Title: Proteins in the 12,000 g pellet of Saccharomyces cerevisiae spheroplast lysate (1 to 453 of 3630)

The supernatant left after lower-speed spins of lysed yeast spheroplasts was centrifuged at 12,000 g for 20 min. This pellet is an intermediate step in a differential centrifugation series for mapping subcellular localization in unstressed, glucose-grown yeast.

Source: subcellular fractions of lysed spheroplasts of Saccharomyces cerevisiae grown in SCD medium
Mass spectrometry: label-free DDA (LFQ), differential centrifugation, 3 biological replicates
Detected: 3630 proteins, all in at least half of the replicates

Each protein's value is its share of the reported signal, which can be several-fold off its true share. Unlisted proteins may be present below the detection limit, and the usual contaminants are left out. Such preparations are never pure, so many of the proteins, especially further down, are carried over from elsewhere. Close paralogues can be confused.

TEF1 (Elongation factor 1-alpha): 2.6%; TDH3 (Glyceraldehyde-3-phosphate dehydrogenase 3): 1.6%; PMA1/PMA2 (Plasma membrane ATPase 1): 1.4%; RPL4A (Large ribosomal subunit protein uL4A): 1.2%; PDC1 (Pyruvate decarboxylase isozyme 1): 1.1%; RPS31 (Ubiquitin-ribosomal protein eS31 fusion protein): 0.91%; ENO2 (Enolase 2): 0.86%; RPL13B (Large ribosomal subunit protein eL13B): 0.8%; SSB1 (Ribosome-associated molecular chaperone SSB1): 0.78%; TY1B-PR1 (Transposon Ty1-PR1 Gag-Pol polyprotein): 0.69%; RPS2 (Small ribosomal subunit protein uS5): 0.69%; RPL20B/RPL20A (Large ribosomal subunit protein eL20B): 0.69%; IMD4 (Inosine-5'-monophosphate dehydrogenase 4): 0.66%; HYP2 (Eukaryotic translation initiation factor 5A-1): 0.64%.
RPS3 (Small ribosomal subunit protein uS3): 0.64%; CDC19 (Pyruvate kinase 1): 0.64%; RPS7A (Small ribosomal subunit protein eS7A): 0.62%; RPL8B (Large ribosomal subunit protein eL8B): 0.62%; RPL17B (Large ribosomal subunit protein uL22B): 0.6%; PGK1 (Phosphoglycerate kinase): 0.59%; FBA1 (Fructose-bisphosphate aldolase): 0.58%; RPL3 (Large ribosomal subunit protein uL3): 0.58%; HTB2 (Histone H2B.2): 0.57%; ADH1 (Alcohol dehydrogenase 1): 0.56%; RPS16B/RPS16A (Small ribosomal subunit protein uS9B): 0.56%; RPL1B/RPL1A (Large ribosomal subunit protein uL1B): 0.55%; RPS8B/RPS8A (Small ribosomal subunit protein eS8B): 0.53%; RPS27B/RPS27A (Small ribosomal subunit protein eS27B): 0.52%.
RPL31A (Large ribosomal subunit protein eL31A): 0.52%; RPS18B/RPS18A (Small ribosomal subunit protein uS13B): 0.51%; YEF3 (Elongation factor 3A): 0.5%; RPL26B (Large ribosomal subunit protein uL24B): 0.5%; RPP0 (Large ribosomal subunit protein uL10): 0.49%; RPS12 (Small ribosomal subunit protein eS12): 0.48%; RPL5 (Large ribosomal subunit protein uL18): 0.48%; RPL9A (Large ribosomal subunit protein uL6A): 0.47%; RPS0B (Small ribosomal subunit protein uS2B): 0.46%; ZEO1 (Protein ZEO1): 0.46%; RPP2A (Large ribosomal subunit protein P2A): 0.46%; RPS1A (Small ribosomal subunit protein eS1A): 0.45%; RPL11A (Large ribosomal subunit protein uL5A): 0.45%; RPL27A/RPL27B (Large ribosomal subunit protein eL27A): 0.45%.
RPL25 (Large ribosomal subunit protein uL23): 0.44%; RPS10A/RPS10B (Small ribosomal subunit protein eS10A): 0.44%; RPS6B/RPS6A (Small ribosomal subunit protein eS6B): 0.43%; RPL6B (Large ribosomal subunit protein eL6B): 0.43%; RPL12B/RPL12A (Large ribosomal subunit protein uL11B): 0.43%; RPS4B/RPS4A (Small ribosomal subunit protein eS4B): 0.42%; RPL35B/RPL35A (Large ribosomal subunit protein uL29B): 0.42%; RPS14A (Small ribosomal subunit protein uS11A): 0.42%; RPL7B (Large ribosomal subunit protein uL30B): 0.42%; SSA2 (Heat shock protein SSA2): 0.42%; GAS1 (1,3-beta-glucanosyltransferase GAS1): 0.42%; RPL32 (Large ribosomal subunit protein eL32): 0.41%; RPS19B/RPS19A (Small ribosomal subunit protein eS19B): 0.41%; RPS13 (Small ribosomal subunit protein uS15): 0.4%.
RPS20 (Small ribosomal subunit protein uS10): 0.4%; RPL2B/RPL2A (Large ribosomal subunit protein uL2B): 0.39%; RPL21A (Large ribosomal subunit protein eL21A): 0.39%; RPL15A (Large ribosomal subunit protein eL15A): 0.39%; STM1 (Suppressor protein STM1): 0.38%; ASC1 (Small ribosomal subunit protein RACK1): 0.38%; RPS11B/RPS11A (Small ribosomal subunit protein uS17B): 0.37%; RPS24B/RPS24A (Small ribosomal subunit protein eS24B): 0.37%; RPS15 (Small ribosomal subunit protein uS19): 0.37%; RPS5 (Small ribosomal subunit protein uS7): 0.37%; EFT1 (Elongation factor 2): 0.36%; RPS17B/RPS17A (Small ribosomal subunit protein eS17B): 0.35%; RPL28 (Large ribosomal subunit protein uL15): 0.35%; RPL30 (Large ribosomal subunit protein eL30): 0.35%.
RPL14B/RPL14A (Large ribosomal subunit protein eL14B): 0.34%; RPS21B (Small ribosomal subunit protein eS21B): 0.33%; RPL34A/RPL34B (Large ribosomal subunit protein eL34A): 0.33%; RPL22A (Large ribosomal subunit protein eL22A): 0.33%; RPP2B (Large ribosomal subunit protein P2B): 0.32%; RPS25A/RPS25B (Small ribosomal subunit protein eS25A): 0.32%; RPS26A (Small ribosomal subunit protein eS26A): 0.32%; RPL18B/RPL18A (Large ribosomal subunit protein eL18B): 0.32%; RPL36B (Large ribosomal subunit protein eL36B): 0.31%; KAR2 (Endoplasmic reticulum chaperone BiP): 0.31%; RPP1A (Large ribosomal subunit protein P1A): 0.31%; RPL7A (Large ribosomal subunit protein uL30A): 0.3%; RPL19B/RPL19A (Large ribosomal subunit protein eL19): 0.29%; NOP1 (rRNA 2'-O-methyltransferase fibrillarin): 0.28%.
RPS22B/RPS22A (Small ribosomal subunit protein uS8B): 0.28%; IMD3 (Inosine-5'-monophosphate dehydrogenase 3): 0.27%; TIF1 (ATP-dependent RNA helicase eIF4A): 0.27%; RPS9B (Small ribosomal subunit protein uS4B): 0.27%; NOP56 (Nucleolar protein 56): 0.26%; RPS23B/RPS23A (Small ribosomal subunit protein uS12B): 0.26%; RPL10 (Large ribosomal subunit protein uL16): 0.26%; PDI1 (Protein disulfide-isomerase): 0.26%; GPM1 (Phosphoglycerate mutase 1): 0.25%; HTA2/HTA1 (Histone H2A.2): 0.25%; RPL38 (Large ribosomal subunit protein eL38): 0.25%; RPL42B/RPL42A (Large ribosomal subunit protein eL42B): 0.24%; RPS28B (Small ribosomal subunit protein eS28B): 0.24%; RPL33A (Large ribosomal subunit protein eL33A): 0.24%.
RPP1B (Large ribosomal subunit protein P1B): 0.23%; CBF5 (H/ACA ribonucleoprotein complex subunit CBF5): 0.23%; RPS1B (Small ribosomal subunit protein eS1B): 0.23%; EFB1 (Elongation factor 1-beta): 0.23%; TPI1 (Triosephosphate isomerase): 0.22%; RPL23B/RPL23A (Large ribosomal subunit protein uL14B): 0.22%; BMH1 (Protein BMH1): 0.22%; NSI1 (RNA polymerase I termination factor): 0.22%; TDH2 (Glyceraldehyde-3-phosphate dehydrogenase 2): 0.22%; EGD2 (Nascent polypeptide-associated complex subunit alpha): 0.21%; RPL16B (Large ribosomal subunit protein uL13B): 0.21%; PAB1 (Polyadenylate-binding protein, cytoplasmic and nuclear): 0.21%; FKS1 (1,3-beta-glucan synthase component FKS1): 0.2%; RTN1 (Reticulon-like protein 1): 0.2%.
SSS1 (Protein transport protein SSS1): 0.2%; TMA19 (Translationally-controlled tumor protein homolog): 0.2%; EGD1 (Nascent polypeptide-associated complex subunit beta-1): 0.2%; MRH1 (Protein MRH1): 0.2%; NOP58 (Nucleolar protein 58): 0.19%; PHO88 (SRP-independent targeting protein 3): 0.19%; SBP1 (Single-stranded nucleic acid-binding protein): 0.18%; GAR1 (H/ACA ribonucleoprotein complex subunit GAR1): 0.18%; SCP160 (Protein SCP160): 0.18%; ACT1 (Actin): 0.18%; SNU13 (13 kDa ribonucleoprotein-associated protein): 0.18%; HHF1 (Histone H4): 0.18%; RPS29B (Small ribosomal subunit protein uS14B): 0.18%; RPS30B/RPS30A (Small ribosomal subunit protein eS30B): 0.18%.
CDS1 (Phosphatidate cytidylyltransferase): 0.17%; MFT1 (THO complex subunit MFT1): 0.17%; SAH1 (Adenosylhomocysteinase): 0.17%; RPL6A (Large ribosomal subunit protein eL6A): 0.17%; RPL33B (Large ribosomal subunit protein eL33B): 0.16%; UGP1 (UTP--glucose-1-phosphate uridylyltransferase): 0.16%; ERG11 (Lanosterol 14-alpha demethylase CYP51): 0.16%; RPS7B (Small ribosomal subunit protein eS7B): 0.15%; VPH1 (V-type proton ATPase subunit a, vacuolar isoform): 0.15%; ACC1 (Acetyl-CoA carboxylase): 0.15%; HSC82 (ATP-dependent molecular chaperone HSC82): 0.15%; RPL16A (Large ribosomal subunit protein uL13A): 0.15%; YPT1 (GTP-binding protein YPT1): 0.15%; VMA1 (V-type proton ATPase catalytic subunit A): 0.15%.
MRT4 (Ribosome assembly factor MRT4): 0.15%; HMO1 (High mobility group protein 1): 0.14%; VMA6 (V-type proton ATPase subunit d): 0.14%; PIL1 (Sphingolipid long chain base-responsive protein PIL1): 0.14%; DED1 (ATP-dependent RNA helicase DED1): 0.14%; SUP35 (Eukaryotic peptide chain release factor GTP-binding subunit): 0.14%; ERG6 (Sterol 24-C-methyltransferase ERG6): 0.13%; ECM33 (Cell wall protein ECM33): 0.13%; MBF1 (Multiprotein-bridging factor 1): 0.13%; RPL24A (Large ribosomal subunit protein eL24A): 0.13%; RPL4B (Large ribosomal subunit protein uL4B): 0.13%; TSC13 (Very-long-chain enoyl-CoA reductase): 0.13%; NHP2 (H/ACA ribonucleoprotein complex subunit NHP2): 0.13%; RPL43B/RPL43A (Large ribosomal subunit protein eL43B): 0.12%.
GND1 (6-phosphogluconate dehydrogenase, decarboxylating 1): 0.12%; AHP1 (Peroxiredoxin AHP1): 0.12%; CPR1 (Peptidyl-prolyl cis-trans isomerase): 0.12%; RPL24B (Large ribosomal subunit protein eL24B): 0.12%; SSB2 (Ribosome-associated molecular chaperone SSB2): 0.12%; BFR1 (Nuclear segregation protein BFR1): 0.12%; PGI1 (Glucose-6-phosphate isomerase): 0.12%; NSR1 (Nuclear localization sequence-binding protein): 0.12%; TEF4 (Elongation factor 1-gamma 2): 0.12%; SEC23 (Protein transport protein SEC23): 0.12%; RPS0A (Small ribosomal subunit protein uS2A): 0.12%; YDJ1 (Mitochondrial protein import protein MAS5): 0.12%; RPS29A (Small ribosomal subunit protein uS14A): 0.11%; UTP4 (U3 small nucleolar RNA-associated protein 4): 0.11%.
UTP20 (U3 small nucleolar RNA-associated protein 20): 0.11%; SSZ1 (Ribosome-associated complex subunit SSZ1): 0.11%; RHO1 (GTP-binding protein RHO1): 0.11%; RBG1 (Ribosome-interacting GTPase 1): 0.11%; APE3 (Aminopeptidase Y): 0.11%; SCS2 (Vesicle-associated membrane protein-associated protein SCS2): 0.11%; VPS1 (Vacuolar protein sorting-associated protein 1): 0.11%; SUB2 (ATP-dependent RNA helicase SUB2): 0.11%; RPL37A (Large ribosomal subunit protein eL37A): 0.11%; VMA2 (V-type proton ATPase subunit B): 0.11%; GPP1 (Glycerol-1-phosphate phosphohydrolase 1): 0.1%; MET6 (5-methyltetrahydropteroyltriglutamate--homocysteine methyltransferase): 0.1%; EPL1 (Enhancer of polycomb-like protein 1): 0.1%; KES1 (Oxysterol-binding protein homolog 4): 0.1%.
PEP4 (Saccharopepsin): 0.1%; ERG2 (C-8 sterol isomerase ERG2): 0.099%; FAA1 (Long-chain-fatty-acid--CoA ligase 1): 0.099%; TIF3 (Eukaryotic translation initiation factor 4B): 0.099%; CDC33 (Eukaryotic translation initiation factor 4E): 0.099%; EMP70 (Transmembrane 9 superfamily member 1): 0.098%; CCW14 (Covalently-linked cell wall protein 14): 0.098%; TRA1 (SAGA complex/NuA4 acetyltransferase complex subunit TRA1): 0.098%; HOM2 (Aspartate-semialdehyde dehydrogenase): 0.097%; GDA1 (Guanosine-diphosphatase): 0.094%; UTP9 (U3 small nucleolar RNA-associated protein 9): 0.094%; FAS1 (Fatty acid synthase subunit beta): 0.093%; MAK21 (Ribosome biogenesis protein MAK21): 0.093%; PFK2 (ATP-dependent 6-phosphofructokinase subunit beta): 0.093%.
BLM10 (Proteasome activator BLM10): 0.092%; SSN3 (Meiotic mRNA stability protein kinase SSN3): 0.091%; TY2B-C (Transposon Ty2-C Gag-Pol polyprotein): 0.09%; PFK1 (ATP-dependent 6-phosphofructokinase subunit alpha): 0.09%; CRN1 (Coronin-like protein): 0.089%; ERG9 (Squalene synthase ERG9): 0.089%; SAR1 (Small COPII coat GTPase SAR1): 0.089%; DPM1 (Dolichol-phosphate mannosyltransferase): 0.089%; RRP5 (rRNA biogenesis protein RRP5): 0.088%; IRC20 (Uncharacterized ATP-dependent helicase IRC20): 0.087%; NAN1 (NET1-associated nuclear protein 1): 0.085%; YOP1 (Protein YOP1): 0.084%; VMA3 (V-type proton ATPase subunit c): 0.084%; ADO1 (Adenosine kinase): 0.084%.
KRE2 (Glycolipid 2-alpha-mannosyltransferase): 0.084%; ERP2 (Protein ERP2): 0.083%; PRI1 (DNA primase small subunit): 0.083%; RPL21B (Large ribosomal subunit protein eL21B): 0.082%; SEC17 (Alpha-soluble NSF attachment protein): 0.082%; SSH1 (Sec sixty-one protein homolog): 0.081%; HHT1 (Histone H3): 0.081%; YHB1 (Flavohemoprotein): 0.08%; RPL8A (Large ribosomal subunit protein eL8A): 0.08%; SEC4 (Ras-related protein SEC4): 0.08%; TSA1 (Peroxiredoxin TSA1): 0.079%; REE1 (Regulation of enolase protein 1): 0.079%; ELO3 (Fatty acid elongase 3): 0.078%; TCP1 (T-complex protein 1 subunit alpha): 0.078%.
HXK2 (Hexokinase-2): 0.077%; YPT7 (Ypt/Rab-type GTPase YPT7): 0.077%; SOD1 (Superoxide dismutase [Cu-Zn]): 0.077%; ERV25 (Endoplasmic reticulum vesicle protein 25): 0.077%; ALD6 (Magnesium-activated aldehyde dehydrogenase, cytosolic): 0.077%; EMP24 (Endosomal protein P24B): 0.076%; RPO26 (DNA-directed RNA polymerases I, II, and III subunit RPABC2): 0.075%; NOP10 (H/ACA ribonucleoprotein complex subunit NOP10): 0.075%; SSD1 (Protein SSD1): 0.075%; SSE1 (Heat shock protein homolog SSE1): 0.075%; SEC63 (Protein translocation protein SEC63): 0.074%; GSP1 (GTP-binding nuclear protein GSP1/CNR1): 0.074%; YPT32 (GTP-binding protein YPT32/YPT11): 0.074%; SRP40 (Suppressor protein SRP40): 0.071%.
PSA1 (Mannose-1-phosphate guanyltransferase): 0.071%; HXT3 (Low-affinity glucose transporter HXT3): 0.07%; EHT1 (Medium-chain fatty acid ethyl ester synthase/esterase 2): 0.07%; CYB5 (Cytochrome b5): 0.07%; SAC1 (Phosphatidylinositol-3-phosphatase SAC1): 0.07%; RFT1 (Man(5)GlcNAc(2)-PP-dolichol translocation protein RFT1): 0.07%; OLA1 (Obg-like ATPase 1): 0.069%; SPF1 (Endoplasmic reticulum transmembrane helix translocase): 0.068%; RPA34 (DNA-directed RNA polymerase I subunit RPA34): 0.067%; ERG26 (Sterol-4-alpha-carboxylate 3-dehydrogenase ERG26, decarboxylating): 0.067%; PMT2 (Dolichyl-phosphate-mannose--protein mannosyltransferase 2): 0.067%; HHO1 (Histone H1): 0.067%; KRS1 (Lysine--tRNA ligase, cytoplasmic): 0.067%; ERP1 (Protein ERP1): 0.067%.
SRO9 (RNA-binding protein SRO9): 0.066%; MNN5 (Alpha-1,2-mannosyltransferase MNN5): 0.066%; ERV14 (ER-derived vesicles protein ERV14): 0.066%; RPA190 (DNA-directed RNA polymerase I subunit RPA190): 0.065%; RPC40 (DNA-directed RNA polymerases I and III subunit RPAC1): 0.065%; OLE1 (Acyl-CoA desaturase 1): 0.064%; MDH3 (Malate dehydrogenase, peroxisomal): 0.064%; ERG1 (Squalene epoxidase ERG1): 0.064%; LCB1 (Serine palmitoyltransferase 1): 0.064%; TY1B-JR2 (Transposon Ty1-JR2 Gag-Pol polyprotein): 0.064%; EMP47 (Protein EMP47): 0.063%; MNN9 (Mannan polymerase complexes subunit MNN9): 0.063%; SHM2 (Serine hydroxymethyltransferase, cytosolic): 0.063%; IPP1 (Inorganic pyrophosphatase): 0.063%.
SEC72 (Translocation protein SEC72): 0.063%; TIF4631 (Eukaryotic initiation factor 4F subunit p150): 0.062%; MNN1 (Alpha-1,3-mannosyltransferase MNN1): 0.062%; ARG1 (Argininosuccinate synthase): 0.062%; NPL3 (Serine/arginine (SR)-type shuttling mRNA binding protein NPL3): 0.061%; KTR1 (Alpha-1,2 mannosyltransferase KTR1): 0.061%; TRM1 (tRNA (guanine(26)-N(2))-dimethyltransferase, mitochondrial): 0.061%; CPR5 (Peptidyl-prolyl cis-trans isomerase D): 0.061%; SEC24 (Protein transport protein SEC24): 0.061%; IME4 (N(6)-adenosine-methyltransferase IME4): 0.06%; SAM2 (S-adenosylmethionine synthase 2): 0.06%; FUR1 (Uracil phosphoribosyltransferase): 0.06%; RLI1 (Translation initiation factor RLI1): 0.06%; ARP3 (Actin-related protein 3): 0.06%.
TVP18 (Golgi apparatus membrane protein TVP18): 0.059%; CDC42 (Cell division control protein 42): 0.059%; HOM6 (Homoserine dehydrogenase): 0.059%; MNN11 (Probable alpha-1,6-mannosyltransferase MNN11): 0.059%; RPN6 (26S proteasome regulatory subunit RPN6): 0.059%; TIF6 (Eukaryotic translation initiation factor 6): 0.059%; TY1A-PL/TY1A-LR2/TY1A-ER1/… (Transposon Ty1-PL Gag polyprotein): 0.059%; PRP43 (Pre-mRNA-splicing factor ATP-dependent RNA helicase PRP43): 0.059%; GUS1 (Glutamate--tRNA ligase, cytoplasmic): 0.059%; RPS21A (Small ribosomal subunit protein eS21A): 0.058%; ERG4 (Delta(24(24(1)))-sterol reductase ERG4): 0.058%; SMC3 (Structural maintenance of chromosomes protein 3): 0.057%; SSA1 (Heat shock protein SSA1): 0.057%; UTR2 (Congo red hypersensitive protein 2): 0.057%.
MPT5 (Suppressor protein MPT5): 0.057%; PYK2 (Pyruvate kinase 2): 0.057%, found in 2 of 3; CBR1 (NADH-cytochrome b5 reductase 1): 0.057%; ZUO1 (Zuotin): 0.056%; FAS2 (Fatty acid synthase subunit alpha): 0.056%; GVP36 (Protein GVP36): 0.056%; MNN2 (Alpha-1,2-mannosyltransferase MNN2): 0.055%; TRX1 (Thioredoxin-1): 0.054%; NCL1 (Multisite-specific tRNA:(cytosine-C(5))-methyltransferase): 0.054%; SNC2 (Synaptobrevin homolog 2): 0.054%; SIS1 (Protein SIS1): 0.053%; RPA135 (DNA-directed RNA polymerase I subunit RPA135): 0.053%; SAM1 (S-adenosylmethionine synthase 1): 0.053%; UTP10 (U3 small nucleolar RNA-associated protein 10): 0.053%.
ACS2 (Acetyl-coenzyme A synthetase 2): 0.053%; AAT2 (Aspartate aminotransferase, cytoplasmic): 0.053%; CMD1 (Calmodulin): 0.053%; YGR126W (Uncharacterized protein YGR126W): 0.052%; SUI1 (Eukaryotic translation initiation factor eIF-1): 0.052%; KRE33 (RNA cytidine acetyltransferase): 0.052%; SSO2 (Protein SSO2): 0.052%; GDH1 (NADP-specific glutamate dehydrogenase 1): 0.052%; SUP45 (Eukaryotic peptide chain release factor subunit 1): 0.052%; RPL37B (Large ribosomal subunit protein eL37B): 0.051%; RPC19 (DNA-directed RNA polymerases I and III subunit RPAC2): 0.051%; SEC53 (Phosphomannomutase): 0.051%; EXP1 (ER export of PMA1 protein 1): 0.051%; GAP1 (General amino-acid permease GAP1): 0.051%.
TKL1 (Transketolase 1): 0.051%; SMI1 (Cell wall assembly regulator SMI1): 0.051%; GET3 (ATPase GET3): 0.051%; CDC3 (Cell division control protein 3): 0.05%; YNR021W (UPF0674 endoplasmic reticulum membrane protein YNR021W): 0.05%; ERG3 (Delta(7)-sterol 5(6)-desaturase ERG3): 0.05%; PEX25 (Peroxisomal membrane protein PEX25): 0.05%; VAC8 (Vacuolar protein 8): 0.049%; STE24 (CAAX prenyl protease 1): 0.049%; KEX2 (Kexin): 0.049%; CSR1 (Phosphatidylinositol transfer protein CSR1): 0.049%; VMA7 (V-type proton ATPase subunit F): 0.049%; BRX1 (Ribosome biogenesis protein BRX1): 0.048%; HGH1 (Protein HGH1): 0.047%.
CDC10 (Cell division control protein 10): 0.047%; SSP120 (Protein SSP120): 0.047%; TIF34 (Eukaryotic translation initiation factor 3 subunit I): 0.046%; NOP2 (25S rRNA (cytosine(2870)-C(5))-methyltransferase): 0.046%; PSG1 (PMA1 stabilization in the Golgi protein 1): 0.046%; PGA2 (Processing of GAS1 and ALP protein 2): 0.046%; WBP1 (Dolichyl-diphosphooligosaccharide--protein glycosyltransferase subunit WBP1): 0.046%; SUI2 (Eukaryotic translation initiation factor 2 subunit alpha): 0.046%; YPT31 (GTP-binding protein YPT31/YPT8): 0.046%; GNP1 (High-affinity glutamine permease): 0.046%; CDC48 (Cell division control protein 48): 0.045%; ERG25 (C-4 methylsterol oxidase ERG25): 0.045%; KRE6 (Beta-glucan synthesis-associated protein KRE6): 0.045%; UTP13 (U3 small nucleolar RNA-associated protein 13): 0.045%.
ARO2 (Chorismate synthase ARO2): 0.045%; XRN1 (5'-3' exoribonuclease 1): 0.045%; FAA4 (Long-chain-fatty-acid--CoA ligase 4): 0.045%; ERV46 (ER-derived vesicles protein ERV46): 0.045%; PMT1 (Dolichyl-phosphate-mannose--protein mannosyltransferase 1): 0.045%; LSP1 (Sphingolipid long chain base-responsive protein LSP1): 0.044%; RNQ1 ([PIN+] prion protein RNQ1): 0.044%; PMT4 (Dolichyl-phosphate-mannose--protein mannosyltransferase 4): 0.044%; SAM3 (S-adenosylmethionine permease SAM3): 0.044%; RRP12 (Ribosomal RNA-processing protein 12): 0.044%; VMA4 (V-type proton ATPase subunit E): 0.043%; RPB5 (DNA-directed RNA polymerases I, II, and III subunit RPABC1): 0.043%; TY1B-BL (Transposon Ty1-BL Gag-Pol polyprotein): 0.043%; NTF2 (Nuclear transport factor 2): 0.043%.
ELO2 (Fatty acid elongase 2): 0.043%; FET3 (Iron transport multicopper oxidase FET3): 0.043%; PTM1 (Membrane protein PTM1): 0.043%; GSF2 (Glucose-signaling factor 2): 0.042%; RPL22B (Large ribosomal subunit protein eL22B): 0.042%; PDR16 (Phosphatidylinositol transfer protein PDR16): 0.042%; NHP6A (Non-histone chromosomal protein 6A): 0.042%; DFM1 (DER1-like family member protein 1): 0.042%; COF1 (Cofilin): 0.042%; YCR043C (Uncharacterized protein YCR043C): 0.042%; SRP21 (Signal recognition particle subunit SRP21): 0.042%; FTR1 (Plasma membrane iron permease): 0.042%; HEK2 (Heterogeneous nuclear rnp K-like protein 2): 0.042%; CHO2 (Phosphatidylethanolamine N-methyltransferase): 0.041%.
YRA1 (RNA annealing protein YRA1): 0.041%; RPL31B (Large ribosomal subunit protein eL31B): 0.041%; DRS2 (Phospholipid-transporting ATPase DRS2): 0.041%; RDI1 (Rho GDP-dissociation inhibitor): 0.041%; RPL36A (Large ribosomal subunit protein eL36A): 0.041%; PUB1 (Nuclear and cytoplasmic polyadenylated RNA-binding protein PUB1): 0.041%; HOC1 (Putative glycosyltransferase HOC1): 0.041%; HAS1 (ATP-dependent RNA helicase HAS1): 0.041%; NCP1 (NADPH--cytochrome P450 reductase): 0.041%; SBH2 (Protein transport protein SBH2): 0.041%; GCD11 (Eukaryotic translation initiation factor 2 subunit gamma): 0.041%; NOP12 (Nucleolar protein 12): 0.041%; ARO4 (Phospho-2-dehydro-3-deoxyheptonate aldolase, tyrosine-inhibited): 0.041%; RPA49 (DNA-directed RNA polymerase I subunit RPA49): 0.041%.
BGL2 (Glucan 1,3-beta-glucosidase): 0.04%; YMR295C (Uncharacterized protein YMR295C): 0.04%; PET10 (Protein PET10): 0.04%; UTP15 (U3 small nucleolar RNA-associated protein 15): 0.04%; ARF1 (ADP-ribosylation factor 1): 0.04%; SEC13 (Protein transport protein SEC13): 0.04%; ENO1 (Enolase 1): 0.039%; NSP1 (Nucleoporin NSP1): 0.039%; CYS4 (Cystathionine beta-synthase): 0.039%; CIC1 (Proteasome-interacting protein CIC1): 0.039%; LRG1 (Rho-GTPase-activating protein LRG1): 0.039%; OST1 (Dolichyl-diphosphooligosaccharide--protein glycosyltransferase subunit 1): 0.039%; FPR2 (Peptidyl-prolyl cis-trans isomerase FPR2): 0.039%; GAS5 (1,3-beta-glucanosyltransferase GAS5): 0.039%.
YKL063C (Uncharacterized protein YKL063C): 0.039%; CRP1 (Cruciform DNA-recognizing protein 1): 0.039%; MLC1 (Myosin light chain 1): 0.038%; GUA1 (GMP synthase [glutamine-hydrolyzing]): 0.038%; SES1 (Serine--tRNA ligase, cytoplasmic): 0.038%; CLU1 (Clustered mitochondria protein 1): 0.038%; IFA38 (Very-long-chain 3-oxoacyl-CoA reductase): 0.038%; TAL1 (Transaldolase): 0.038%; KEI1 (Inositol phosphorylceramide synthase regulatory subunit KEI1): 0.037%; SSM4 (ERAD-associated E3 ubiquitin-protein ligase DOA10): 0.037%; SSO1 (Protein SSO1): 0.037%; AIM3 (Altered inheritance of mitochondria protein 3): 0.037%; NOP15 (Ribosome biogenesis protein 15): 0.037%; UTP5 (U3 small nucleolar RNA-associated protein 5): 0.037%.
EBP2 (rRNA-processing protein EBP2): 0.037%; HMG1 (3-hydroxy-3-methylglutaryl-coenzyme A reductase 1): 0.037%; CAM1 (Elongation factor 1-gamma 1): 0.037%; MKT1 (Post-transcriptional regulator MKT1): 0.037%; YRB1 (Ran-specific GTPase-activating protein 1): 0.036%; KEX1 (Pheromone-processing carboxypeptidase KEX1): 0.036%; ERB1 (Ribosome biogenesis protein ERB1): 0.036%; SUR7 (Protein SUR7): 0.036%; VOA1 (V0 assembly protein 1): 0.036%; PMR1 (Calcium-transporting ATPase 1): 0.036%; FPR1 (FK506-binding protein 1): 0.036%; URA7 (CTP synthase 1): 0.036%; RAS2 (Ras-like protein 2): 0.035%; BDF1 (Bromodomain-containing factor 1): 0.035%.
ARB1 (ABC transporter ATP-binding protein ARB1): 0.035%; ERP4 (Protein ERP4): 0.035%; RPL9B (Large ribosomal subunit protein uL6B): 0.035%; CDC12 (Cell division control protein 12): 0.035%; ERG13 (Hydroxymethylglutaryl-CoA synthase): 0.035%; HXT2 (High-affinity glucose transporter HXT2): 0.035%; RPA43 (DNA-directed RNA polymerase I subunit RPA43): 0.034%; FPR4 (FK506-binding protein 4): 0.034%; APA1 (Protein APA1): 0.034%; CPA2 (Carbamoyl phosphate synthase arginine-specific large chain): 0.034%; GLC7 (Serine/threonine-protein phosphatase PP1-2): 0.034%; SEC61 (Protein transport protein SEC61): 0.034%; EMC1 (ER membrane protein complex subunit 1): 0.034%; KTR3 (Probable mannosyltransferase KTR3): 0.034%.
AIM6 (Altered inheritance of mitochondria protein 6): 0.034%; LYS1 (Saccharopine dehydrogenase [NAD(+), L-lysine-forming]): 0.034%; SBH1 (Protein transport protein SBH1): 0.034%; TOS1 (Probable circularly permuted 1,3-beta-glucanase TOS1): 0.034%; VTC4 (Vacuolar transporter chaperone complex subunit 4): 0.034%.

Ribosomal proteins make up much of the top of the list, with IMP dehydrogenase IMD4 and the Ty1 retrotransposon Gag-Pol polyprotein also prominent. Ty1 proteins assemble into virus-like particles, which could explain why they sediment with smaller particulate material.